== LOC100305479 – peptidylprolyl isomerase in Glycine max ==

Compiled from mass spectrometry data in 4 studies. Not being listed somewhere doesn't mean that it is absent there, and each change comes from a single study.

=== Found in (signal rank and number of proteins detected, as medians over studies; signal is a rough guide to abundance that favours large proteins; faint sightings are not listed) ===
alternative protein food [#190 of 4300 (1 study)]
seed [#310 of 3500 (1 study)]
leaf [#570 of 7200 (1 study)]
tofu [#710 of 1300 (1 study)]